Proximity partners of N-terminally miniTurbo-tagged ATG13 in human cells

ATG13 is a scaffolding subunit of the ULK1 complex, which also contains the kinase ULK1, ATG101 and FIP200 (RB1CC1) and triggers autophagosome formation. In this experiment ATG13 carried an HA-miniTurbo biotin ligase at its N-terminus, so that nearby proteins were biotinylated in living cells. The captured proteins were compared by SILAC with those labelled by an HA-miniTurbo-GFP control.

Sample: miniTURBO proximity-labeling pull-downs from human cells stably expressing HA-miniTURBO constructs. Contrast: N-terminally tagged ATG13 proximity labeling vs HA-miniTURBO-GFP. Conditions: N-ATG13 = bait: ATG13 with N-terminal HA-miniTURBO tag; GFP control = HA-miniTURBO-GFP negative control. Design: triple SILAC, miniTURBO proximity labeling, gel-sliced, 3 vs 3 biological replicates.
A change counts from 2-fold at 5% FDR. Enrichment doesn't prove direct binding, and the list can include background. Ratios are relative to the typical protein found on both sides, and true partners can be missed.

Of 3474 proteins tested, 28 were enriched.

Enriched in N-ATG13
symbol,description,fold change,same direction in
ATG13,Autophagy-related protein 13,24-fold,3/3
ATG101,Autophagy-related protein 101,9.3-fold,3/3
NUDC,Nuclear migration protein nudC,6.7-fold,3/3
CACYBP,Calcyclin-binding protein,5.1-fold,3/3
TTC1,Tetratricopeptide repeat protein 1,4.5-fold,3/3
RB1CC1,RB1-inducible coiled-coil protein 1,4.4-fold,3/3
RUSC2,AP-4 complex accessory subunit RUSC2,4.1-fold,3/3
PIH1D1,PIH1 domain-containing protein 1,4-fold,3/3
ULK1,Serine/threonine-protein kinase ULK1,3.9-fold,3/3
RPAP3,RNA polymerase II-associated protein 3,3.6-fold,3/3
CNOT8,CCR4-NOT transcription complex subunit 8,3.5-fold,3/3
BAG2,BAG family molecular chaperone regulator 2,3.5-fold,3/3
ABRAXAS2,BRISC complex subunit Abraxas 2,3.1-fold,3/3
BABAM2,BRISC and BRCA1-A complex member 2,2.9-fold,3/3
BRCC3,Lys-63-specific deubiquitinase BRCC36,2.7-fold,3/3
PPP1R15B,Protein phosphatase 1 regulatory subunit 15B,2.5-fold,3/3
TAGLN2,Transgelin-2,2.3-fold,3/3
EIF4B,Eukaryotic translation initiation factor 4B,2.3-fold,3/3
CEP170,Centrosomal protein of 170 kDa,2.3-fold,3/3
CEP97,Centrosomal protein of 97 kDa,2.2-fold,3/3
ZNF281,Zinc finger protein 281,2.2-fold,3/3
MED23,Mediator of RNA polymerase II transcription subunit 23,2.2-fold,3/3
TRIM24,Transcription intermediary factor 1-alpha,2.2-fold,3/3
TBL1XR1,F-box-like/WD repeat-containing protein TBL1XR1,2.2-fold,3/3
SYNRG,Synergin gamma,2.1-fold,3/3
CTTN,Src substrate cortactin,2.1-fold,3/3
HCFC1,Host cell factor 1,2-fold,3/3
MAP4,Microtubule-associated protein 4,2-fold,3/3

ATG101, RB1CC1 and ULK1 are all enriched alongside the bait, which fits an intact ULK1 complex. Several chaperone-related proteins also appear: the co-chaperone BAG2, NUDC, CACYBP and the R2TP components PIH1D1 and RPAP3. So do three subunits of the BRISC deubiquitinase complex (ABRAXAS2, BABAM2, BRCC3).